## Mus musculus Msantd2 Myb/SANT-like DNA-binding domain-containing protein 2

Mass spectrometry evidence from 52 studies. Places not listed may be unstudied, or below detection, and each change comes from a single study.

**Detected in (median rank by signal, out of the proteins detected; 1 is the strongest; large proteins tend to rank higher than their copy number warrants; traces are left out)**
- T-cell blasts [rank 2200 of 4100 (1 study)]
- embryo head [rank 3400 of 7400 (1 study)]
- inhibitory forebrain neurons [rank 2600 of 3800 (1 study)]
- embryonic stem cells [rank 3500 of 6400 (11 studies, middle half 3300 to 3900)]
- calvarial osteoblasts [rank 3100 of 4800 (1 study)]
- cerebellum [rank 3500 of 5500 (1 study)]
- cortical neurons (Mus musculus with West Nile virus) [rank 3300 of 4800 (1 study)]
- ML-1 cells [rank 4000 of 7000 (1 study)]
- MH22a cells [rank 4000 of 6300 (1 study)]
- embryonic fibroblasts [rank 4600 of 8200 (3 studies, 2100 to 6200)]
- spermatogonia [rank 4000 of 5900 (2 studies, 3000 to 5000)]
- neural progenitor cells [rank 4200 of 6300 (1 study)]
- pluripotent stem cells [rank 4400 of 7000 (1 study)]
- CD8+ T cells [rank 4400 of 7100 (3 studies, 4300 to 5400)]
- head [rank 4000 of 5800 (1 study)]
- B cells [rank 4400 of 7000 (2 studies, 4400 to 4500)]
- Th2 cells [rank 4600 of 7200 (2 studies, 4200 to 5100)]
- anterior presomitic mesoderm [rank 4900 of 7800 (1 study)]
- somites [rank 4900 of 7800 (1 study)]
- lymph node T cells [rank 4700 of 7000 (1 study)]
- CD4+ T cells [rank 4800 of 7100 (3 studies, 2600 to 4900)]
- posterior presomitic mesoderm [rank 5000 of 7400 (1 study)]
- fibroblasts [rank 5200 of 7900 (1 study)]
- hepatoma cells [rank 5600 of 8600 (1 study)]
- retina [rank 5400 of 7700 (1 study)]
- lung [rank 6300 of 9700 (1 study)]
- glomeruli [rank 6300 of 9700 (1 study)]

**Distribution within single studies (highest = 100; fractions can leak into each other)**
- fractions of neural stem cells: nucleus 100, whole 49, cytosol 48

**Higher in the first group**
- activated vs naive [primary B cells from mouse lymph nodes]: 2.1× (n=3)
- 24 h of epiblast-like cell induction vs untreated [mouse embryonic stem cells (E14TG2a) differentiated towards epiblast-like cells]: 2× (n=4)
- 48 h of epiblast-like cell induction vs untreated [mouse embryonic stem cells (E14TG2a) differentiated towards epiblast-like cells]: 1.5× (n=4)

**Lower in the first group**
- trametinib plus nintedanib (7 days) vs untreated [secreted proteins in concentrated culture supernatant of mouse 9091 pancreatic cancer cells]: 1.6× (n=3)
- TLR9 ligand added vs none, in wild-type B cells stimulated with anti-IgM and anti-CD40 [splenic CD23+ B cells from mice, purified and stimulated in vitro]: 1.5× (n=4)
- TLR9 ligand added vs none, in Rock1 knockout B cells stimulated with anti-IgM and anti-CD40 [splenic CD23+ B cells from mice, purified and stimulated in vitro]: 1.6× (n=4)
- CYLD-deficient vs wild-type, day 3 of reprogramming [mouse embryonic fibroblasts and early iPSC colonies during reprogramming with Yamanaka factors]: quantified only in WT day 3 (n=3)
- 120 h vs 0 h [mouse embryonic stem cell-derived gastruloids]: quantified only in 0 h (n=3)

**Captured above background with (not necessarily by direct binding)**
- BirA*-LSD1 pull-down vs BirA*-NLS, before retinoic acid [streptavidin pull-downs from mouse embryonic stem cells stably expressing BirA* fusion proteins]: 3.9× (n=4)
- BirA*-LSD1 pull-down vs BirA*-NLS, retinoic acid for 24 h [streptavidin pull-downs from mouse embryonic stem cells stably expressing BirA* fusion proteins]: 4.5× (n=4)
- BirA*-LSD1 pull-down vs BirA*-NLS, retinoic acid for 66 h [streptavidin pull-downs from mouse embryonic stem cells stably expressing BirA* fusion proteins]: 4.4× (n=4)

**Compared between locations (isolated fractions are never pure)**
- nucleus vs whole cell input [mouse neural stem cells]: 2.1× higher (n=4)
- nucleus vs cytosol [mouse neural stem cells]: 2.1× higher (n=4)

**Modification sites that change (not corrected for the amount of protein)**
- S13 phosphorylation (Q6NZR2): ruxolitinib and EPO vs EPO alone, wild-type JAK2 [mouse Ba/F3 pro-B cells expressing JAK2]: 2.5× higher (n=4)
- S27 phosphorylation (Q6NZR2): 72 h of epiblast-like cell induction vs untreated [mouse embryonic stem cells (E14TG2a) differentiated towards epiblast-like cells]: 4.6× lower (n=4)
- S32 phosphorylation (Q6NZR2): 72 h of epiblast-like cell induction vs untreated [mouse embryonic stem cells (E14TG2a) differentiated towards epiblast-like cells]: 4.1× lower (n=4)
- S436 phosphorylation (Q6NZR2): dexamethasone vs untreated, both unstimulated [mouse 3T3-L1 adipocytes differentiated in culture]: 1.8× lower (n=4)
- S436 phosphorylation (Q6NZR2): 32 °C vs 37 °C, both in 350 mOsm/l medium [quiescent primary lung fibroblasts from mice, grown to confluence in culture]: 1.4× higher (n=2)
- S48 phosphorylation (Q6NZR2): quizartinib (24 h) vs untreated [mouse Ba/F3 cells expressing FLT3-ITD with the insertion in the juxtamembrane domain]: 1.8× higher (n=4)